TBC1 domain family member 9 (Tbc1d9) in Rattus norvegicus

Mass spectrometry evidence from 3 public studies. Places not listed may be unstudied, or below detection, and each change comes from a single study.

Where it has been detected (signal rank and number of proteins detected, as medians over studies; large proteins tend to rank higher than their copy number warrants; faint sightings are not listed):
frontal cortex: rank 3900 of 6700 (1 study)
neurointermediate lobe of pituitary: rank 5100 of 7800 (1 study)

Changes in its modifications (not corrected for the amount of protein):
S469 phosphorylation (A0A0G2K9K0): rat cardiac cells in an in vitro model of myocardial hypertrophy and fibrosis | myocardial hypertrophy and fibrosis model vs control | 2.2-fold higher (n=3)